== DYSF – Dysferlin in Homo sapiens (entries 1 to 246 of 493) ==

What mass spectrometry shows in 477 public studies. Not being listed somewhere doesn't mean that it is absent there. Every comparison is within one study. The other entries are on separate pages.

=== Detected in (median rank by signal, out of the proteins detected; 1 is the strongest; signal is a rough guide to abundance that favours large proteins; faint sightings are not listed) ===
  internal thoracic artery endothelial cells [no. 36 of 3000 (1 study)]
  liver sinusoidal endothelial cells [no. 120 of 6800 (1 study)]
  pleura [no. 110 of 5500 (1 study)]
  proximal tubular epithelial cells [no. 130 of 6400 (1 study)]
  blood neutrophils [no. 110 of 3500 (10 studies, middle half 88 to 300)]
  endothelial cells [no. 100 of 2700 (2 studies, 36 to 170)]
  neutrophils [no. 120 of 3100 (4 studies, 74 to 520)]
  alveoli [no. 85 of 1400 (1 study)]
  placenta barrier model [no. 210 of 7000 (1 study)]
  placental villi (Homo sapiens with Zika virus) [no. 170 of 3200 (1 study)]
  low-density neutrophils [no. 170 of 3200 (1 study)]
  muscle-tendon tissue [no. 160 of 3000 (1 study)]
  placental villi [no. 180 of 3200 (1 study)]
  dermal lymphatic endothelial cells [no. 230 of 4600 (1 study)]
  cardiac organoids [no. 250 of 5200 (2 studies, 110 to 380)]
  chorionic villi [no. 130 of 1500 (1 study)]
  right atrium [no. 260 of 5200 (2 studies, 170 to 350)]
  saliva (microbial community with Homo sapiens) [no. 140 of 1400 (1 study)]
  endothelial colony forming cells [no. 390 of 8300 (1 study)]
  glomerulus [no. 210 of 1800 (4 studies, 140 to 830)]
  left atrium [no. 370 of 5300 (1 study)]
  Patu-T cells [no. 270 of 2800 (1 study)]
  cardiac endothelial cells [no. 500 of 8400 (1 study)]
  sputum [no. 310 of 2600 (1 study)]
  liver endothelial cells [no. 580 of 8400 (1 study)]
  monocytes (Homo sapiens with Zika virus) [no. 340 of 2800 (1 study)]
  interventricular septum [no. 480 of 5400 (1 study)]
  peripheral blood AML blasts [no. 490 of 5500 (1 study)]
  myoblasts (Homo sapiens with Zika virus) [no. 380 of 3300 (1 study)]
  skeletal muscle fibers [no. 320 of 2200 (7 studies, 190 to 620)]
  myoblasts [no. 410 of 3400 (1 study)]
  left atrial appendage [no. 330 of 2200 (1 study)]
  left ventricle myocardium [no. 370 of 2700 (2 studies, 290 to 460)]
  RH36 cells [no. 470 of 4300 (1 study)]
  occipital artery [no. 480 of 4200 (1 study)]
  leukocytes [no. 220 of 880 (1 study)]
  lung endothelial cells [no. 690 of 8500 (1 study)]
  aortic endothelial cells [no. 590 of 6100 (2 studies, 120 to 1100)]
  heart left ventricle [no. 420 of 3100 (5 studies, 160 to 640)]
  skeletal muscle [no. 360 of 2100 (17 studies, middle half 220 to 420)]
  kidney tubular epithelial cells [no. 750 of 9200 (1 study)]
  temporal artery [no. 510 of 4200 (1 study)]
  white blood cells [no. 370 of 2100 (2 studies, 300 to 440)]
  SNU-423 cells [no. 660 of 6600 (1 study)]
  kidney endothelial cells [no. 750 of 8500 (1 study)]
  left ventricle [no. 600 of 5000 (5 studies, 310 to 1100)]
  kidney tubulointerstitium [no. 700 of 6800 (1 study)]
  right ventricle myocardium [no. 440 of 2600 (1 study)]
  lung microvascular endothelial cells [no. 580 of 4600 (1 study)]
  blood outgrowth endothelial cells [no. 790 of 8300 (1 study)]
  type 2 skeletal muscle fibers [no. 380 of 1900 (1 study)]
  glomeruli [no. 570 of 3800 (2 studies, 310 to 820)]
  umbilical vein endothelial cells [no. 770 of 5900 (3 studies, 180 to 920)]
  RD cells [no. 900 of 7700 (2 studies, 380 to 1400)]
  liver spheroids [no. 800 of 5900 (1 study)]
  myocardium [no. 560 of 2800 (1 study)]
  brain microvascular endothelial cells [no. 740 of 4900 (5 studies, 410 to 1000)]
  thyroid [no. 470 of 1900 (1 study)]
  HUVEC [no. 850 of 6300 (6 studies, 380 to 2200)]
  soleus muscle [no. 730 of 4700 (2 studies, 550 to 910)]
  surgical drain fluid [no. 450 of 1700 (1 study)]
  coronary artery endothelial cells [no. 710 of 3900 (2 studies, 300 to 1100)]
  feces (microbial community with Homo sapiens) [no. 460 of 1600 (1 study)]
  type 1 skeletal muscle fibers [no. 500 of 1900 (1 study)]
  heart [no. 700 of 3500 (4 studies, 620 to 870)]
  hepatocyte-like cells [no. 710 of 3300 (1 study)]
  nasal mucosa [no. 800 of 4000 (1 study)]
  brain endothelial cells [no. 1200 of 8500 (1 study)]
  iPSC-derived cardiomyocytes [no. 980 of 6000 (7 studies, 480 to 2000)]
  peripheral blood mononuclear cells [no. 1000 of 6300 (3 studies, 480 to 3500)]
  pelvis [no. 950 of 5400 (1 study)]
  midbrain organoids [no. 1100 of 6300 (1 study)]
  iPSC-derived endothelial cells [no. 1100 of 6700 (1 study)]
  gingival crevicular fluid (Homo sapiens with microbial community) [no. 680 of 2500 (1 study)]
  MO3.13 cells [no. 680 of 2400 (2 studies, 610 to 750)]
  synovial membrane [no. 1200 of 7000 (1 study)]
  intermediate monocytes [no. 900 of 4100 (1 study)]
  cardiac microtissue [no. 810 of 3300 (1 study)]
  monocytes [no. 760 of 2900 (4 studies, 480 to 1400)]
  ME-1 cells [no. 1100 of 5800 (1 study)]
  colon submucosa/wall [no. 780 of 3000 (1 study)]
  breast cell lines [no. 710 of 2300 (1 study)]
  hepatic stellate cells [no. 1200 of 6400 (1 study)]
  AML cells [no. 1100 of 5800 (2 studies, 1100 to 1200)]
  pelvis bone marrow [no. 1100 of 5500 (1 study)]
  vertebra [no. 1200 of 5700 (1 study)]
  RPE1 cells [no. 1000 of 4600 (3 studies, 790 to 2700)]
  skull [no. 1000 of 4200 (2 studies, 760 to 1200)]
  paraganglioma [no. 920 of 3500 (1 study)]
  iPSC-derived cardiac cells [no. 1300 of 6800 (1 study)]
  right atrial appendage [no. 990 of 3900 (1 study)]
  melanoma [no. 1400 of 7300 (1 study)]
  low-grade serous ovarian carcinoma cell lines [no. 1200 of 5500 (1 study)]
  RCC4 cells [no. 1300 of 6300 (1 study)]
  bone marrow mesenchymal stromal cells [no. 1300 of 5800 (1 study)]
  MOLM-13 cells [no. 1300 of 5800 (3 studies, 1000 to 2100)]
  SKM-1 cells [no. 1300 of 6000 (1 study)]
  spleen [no. 990 of 3200 (1 study)]
  colon [no. 1200 of 4600 (4 studies, 350 to 2300)]
  bile duct [no. 1200 of 4600 (1 study)]
  iPSC-derived cardioids [no. 1200 of 4600 (1 study)]
  SK-HEP-1 cells [no. 1100 of 3600 (1 study)]
  urinary bladder [no. 1300 of 4600 (1 study)]
  esophagus [no. 1500 of 5800 (3 studies, 1300 to 3100)]
  appendix [no. 860 of 2000 (1 study)]
  decidua [no. 840 of 1900 (1 study)]
  induced hepatocytes [no. 1500 of 5900 (1 study)]
  monocyte-derived macrophages [no. 1500 of 5700 (4 studies, 940 to 3900)]
  skull bone marrow [no. 1300 of 4300 (1 study)]
  femoral artery [no. 1200 of 3600 (1 study)]
  oral squamous cell carcinoma [no. 1400 of 4600 (1 study)]
  NB4 cells [no. 1400 of 4900 (2 studies, 160 to 2700)]
  kidney tubules [no. 1400 of 5000 (1 study)]
  vertebra bone marrow [no. 1500 of 5400 (1 study)]
  thrombus [no. 860 of 1800 (2 studies, 620 to 1100)]
  embryoid bodies [no. 2000 of 9500 (1 study)]
  HT-1080 cells [no. 1900 of 8500 (2 studies, 1800 to 2100)]
  lung [no. 1200 of 3400 (7 studies, 250 to 2300)]
  pheochromocytoma cells [no. 1300 of 3600 (1 study)]
  peripheral blood leukemia cells [no. 1600 of 5600 (3 studies, 750 to 3300)]
  HMC3 cells [no. 1900 of 8200 (1 study)]
  craniopharyngioma [no. 1300 of 3600 (1 study)]
  subcutaneous adipose tissue [no. 1400 of 3900 (3 studies, 840 to 3500)]
  kidney cortex [no. 1500 of 4600 (2 studies, 860 to 2100)]
  SK-OV-3 cells [no. 1500 of 4900 (1 study)]
  liver [no. 1500 of 4800 (17 studies, middle half 1300 to 2200)]
  kidney [no. 1400 of 3900 (5 studies, 680 to 2500)]
  hTERT RPE-1 cells [no. 1900 of 7100 (3 studies, 250 to 2300)]
  intestine [no. 1100 of 2600 (1 study)]
  metastatic pancreatic ductal adenocarcinoma tumor [no. 1900 of 7000 (1 study)]
  iPSC-derived myoblasts [no. 1800 of 5700 (1 study)]
  thoracic aorta [no. 1900 of 6800 (1 study)]
  iPSC-derived macrophages [no. 1600 of 4500 (4 studies, 510 to 3400)]
  CHME3 cells [no. 1500 of 3800 (1 study)]
  EA.hy926 cells [no. 2100 of 7900 (2 studies, 1400 to 2800)]
  SW1990 cells [no. 2000 of 7000 (1 study)]
  mural thrombus [no. 1000 of 1700 (1 study)]
  Panc 10.05 cells [no. 1800 of 5500 (1 study)]
  hepatocyte spheroids [no. 1500 of 3700 (1 study)]
  ARPE-19 cells [no. 2000 of 6600 (2 studies, 1600 to 2500)]
  myotubes [no. 1300 of 2500 (3 studies, 520 to 2100)]
  podocytes [no. 1300 of 2700 (2 studies, 1200 to 1400)]
  renal proximal tubular epithelial cells [no. 2200 of 7500 (1 study)]
  macrophages [no. 1500 of 3600 (2 studies, 1500 to 1600)]
  NCI-H1568 cells [no. 2200 of 7200 (1 study)]
  placenta [no. 1000 of 1500 (2 studies, 950 to 1100)]
  head and neck squamous cell carcinoma tumor [no. 2500 of 9200 (1 study)]
  bone marrow plasma cells [no. 2000 of 5900 (1 study)]
  trigeminal ganglion [no. 1300 of 2300 (1 study)]
  thyroid gland [no. 1700 of 4100 (2 studies)]
  visceral adipose tissue [no. 1300 of 2400 (2 studies, 1100 to 1400)]
  ileum [no. 1600 of 3500 (1 study)]
  testis [no. 2000 of 5700 (1 study)]
  dermal microvascular endothelial cells [no. 2200 of 6700 (2 studies, 53 to 4300)]
  endometrium [no. 1700 of 4000 (1 study)]
  renal proximal tubular epithelial cells (Homo sapiens with BK polyomavirus) [no. 2300 of 7500 (1 study)]
  pancreatic tumor [no. 2500 of 8200 (2 studies, 1300 to 3600)]
  AML blasts [no. 2100 of 5800 (2 studies, 1300 to 2900)]
  epithelium overlying fibroblastic foci [no. 1400 of 2500 (1 study)]
  dermis [no. 1400 of 2500 (2 studies)]
  liver metastasis [no. 2300 of 7000 (1 study)]
  Hep3B2.1-7 cells [no. 2300 of 6600 (1 study)]
  KGN cells [no. 1900 of 4200 (2 studies, 1800 to 1900)]
  hepatic progenitor cells [no. 1700 of 3400 (1 study)]
  sonicate fluid [no. 1500 of 2700 (1 study)]
  skin [no. 2000 of 4700 (5 studies, 1200 to 2200)]
  MDA-MB-231 cells [no. 2300 of 6200 (12 studies, middle half 1700 to 3200)]
  trophoblast stem cells [no. 1900 of 4400 (1 study)]
  colon mucosa [no. 2100 of 4900 (1 study)]
  OCI-AML5 cells [no. 2300 of 5900 (1 study)]
  uterine fluid [no. 1400 of 2400 (1 study)]
  pancreatic islets [no. 2500 of 6900 (1 study)]
  ECRF24 cells [no. 1700 of 3300 (1 study)]
  fibroblasts (Homo sapiens with Human betaherpesvirus 5) [no. 2500 of 6900 (1 study)]
  hepatocytes [no. 1800 of 3800 (6 studies, 1100 to 2900)]
  urothelial cells [no. 2600 of 7500 (1 study)]
  urothelial cells (Homo sapiens with BK polyomavirus) [no. 2600 of 7500 (1 study)]
  mature monocyte-derived dendritic cells [no. 1900 of 3800 (1 study)]
  OCI-AML2 cells [no. 2200 of 5200 (2 studies)]
  coronary artery smooth muscle cells [no. 2000 of 4000 (1 study)]
  mitral valve [no. 1700 of 3000 (1 study)]
  lentoid bodies [no. 2900 of 8700 (1 study)]
  valve interstitial cells [no. 2700 of 7600 (1 study)]
  microglia [no. 2700 of 7200 (1 study)]
  anus [no. 1600 of 2600 (1 study)]
  breast [no. 2600 of 6600 (2 studies, 1800 to 3300)]
  blood [no. 1800 of 3400 (1 study)]
  CD34+ hematopoietic stem/progenitor cells [no. 2700 of 7000 (1 study)]
  lung tumor [no. 2400 of 5700 (4 studies, 540 to 3300)]
  prefrontal cortex [no. 3000 of 8500 (1 study)]
  mature monocyte-derived dendritic cells (Homo sapiens with human herpesvirus 1) [no. 2000 of 3800 (1 study)]
  mature monocyte-derived dendritic cells (Homo sapiens with human herpesvirus 2) [no. 2000 of 3800 (1 study)]
  exocrine pancreas [no. 2500 of 5800 (2 studies, 2300 to 2700)]
  induced pluripotent stem cells [no. 2900 of 7800 (9 studies, middle half 2500 to 4700)]
  fibroblastic foci [no. 1800 of 2700 (1 study)]
  PC-3 cells [no. 2700 of 6300 (4 studies, 410 to 4700)]
  HaCaT cells (Homo sapiens with Human alphaherpesvirus 1) [no. 2600 of 5800 (1 study)]
  monocyte-derived mature dendritic cells [no. 2100 of 3900 (1 study)]
  PANC-1 cells [no. 2700 of 6200 (2 studies, 2000 to 3400)]
  glioma stem cells [no. 2900 of 7000 (1 study)]
  monocyte-derived mature dendritic cells (Homo sapiens with Human alphaherpesvirus 1) [no. 2200 of 3900 (1 study)]
  HFFF-TERT fibroblasts (Homo sapiens with Vaccinia virus) [no. 2900 of 6900 (2 studies, 2600 to 3200)]
  alveolar type 2 epithelial cells [no. 1800 of 2600 (1 study)]
  U2OS cells [no. 3000 of 7000 (8 studies, middle half 1500 to 4500)]
  T cells [no. 2100 of 3400 (1 study)]
  ACHN cells [no. 2100 of 3400 (1 study)]
  HL-60 cells [no. 2700 of 5900 (1 study)]
  WaGa cells (Homo sapiens with Merkel cell polyomavirus) [no. 2300 of 4000 (1 study)]
  meninges [no. 2000 of 3100 (1 study)]
  HFFF-TERT fibroblasts [no. 3000 of 6900 (2 studies, 2600 to 3300)]
  colorectal tumor [no. 3300 of 8000 (2 studies, 2400 to 4300)]
  Burkitt lymphoma tumor [no. 2600 of 4900 (1 study)]
  ovarian carcinoma [no. 2500 of 4400 (1 study)]
  bronchial epithelial cells (Homo sapiens with Severe acute respiratory syndrome coronavirus 2) [no. 2700 of 5400 (1 study)]
  glioblastoma [no. 3400 of 8300 (2 studies, 2800 to 4000)]
  primary hepatocytes [no. 2800 of 5400 (2 studies, 2600 to 2900)]
  tumor [no. 3000 of 6200 (1 study)]
  PEO1 cells [no. 3000 of 6300 (1 study)]
  K562 cells [no. 3200 of 7300 (6 studies, 790 to 4000)]
  PL-21 cells [no. 2900 of 5700 (1 study)]
  keratinocytes [no. 2700 of 4900 (1 study)]
  monocyte-derived mature dendritic cells (Homo sapiens with Human alphaherpesvirus 2) [no. 2400 of 3900 (1 study)]
  adrenal gland [no. 3100 of 6300 (3 studies, 1500 to 3300)]
  KM12L4a cells [no. 2900 of 5600 (1 study)]
  fibroblasts (Homo sapiens with human cytomegalovirus) [no. 3200 of 6600 (1 study)]
  THP-1 cells [no. 3100 of 6300 (2 studies, 2700 to 3600)]
  peripheral blood leukocytes [no. 2500 of 4100 (1 study)]
  HMEC-1 cells [no. 2300 of 3300 (1 study)]
  pancreatic neuroendocrine neoplasm [no. 3300 of 7000 (1 study)]
  SU.86.86 cells [no. 3600 of 7900 (1 study)]
  LM2 cells [no. 3400 of 7400 (1 study)]
  bronchial epithelial cells [no. 3000 of 5500 (1 study)]
  bronchial epithelial cells (Homo sapiens with Severe acute respiratory syndrome-related coronavirus) [no. 3000 of 5400 (1 study)]
  CaOV3 cells [no. 2900 of 5000 (1 study)]
  cerebral organoids [no. 3400 of 7200 (2 studies, 1700 to 5200)]
  fibroblasts [no. 3300 of 6800 (1 study)]
  GAMG cells [no. 3400 of 7000 (2 studies, 2300 to 4500)]
  HFFF2 cells [no. 3300 of 6700 (1 study)]
  MDA-MB-468 cells [no. 4300 of 11000 (1 study)]
  brainstem [no. 2600 of 4000 (1 study)]
  LX-2 cells [no. 3500 of 7300 (2 studies, 2900 to 4100)]
  Merkel cell carcinoma xenograft tumor (Homo sapiens with Mus musculus) [no. 4300 of 11000 (1 study)]
  hCMEC/D3 cells [no. 3100 of 5500 (2 studies, 1000 to 5100)]
  HFFF-TERT fibroblasts (Homo sapiens with human cytomegalovirus) [no. 3200 of 5800 (1 study)]
  U-937 cells [no. 3300 of 6100 (2 studies, 2700 to 3800)]
  luminal progenitor cells [no. 3200 of 5800 (1 study)]